## astB – N-succinylarginine dihydrolase in Klebsiella pneumoniae

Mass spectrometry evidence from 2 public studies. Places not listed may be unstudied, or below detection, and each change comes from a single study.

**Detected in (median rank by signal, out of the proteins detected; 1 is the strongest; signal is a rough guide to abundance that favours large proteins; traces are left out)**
- cultured cells | no. 710 of 2100 (2 studies, 290 to 1100)

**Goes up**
- resistant vs sensitive strain, both grown with 5.8 µmol/L PaDBS1R1, in PaDBS1R1-resistant Klebsiella pneumoniae grown in LB medium vs PaDBS1R1-sensitive Klebsiella pneumoniae grown in LB medium: 6.2× (n=3)

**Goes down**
- PaDBS1R1 (5.8 µmol/L) vs untreated, in sensitive strain, in PaDBS1R1-sensitive Klebsiella pneumoniae grown in LB medium: 4.5× (n=3)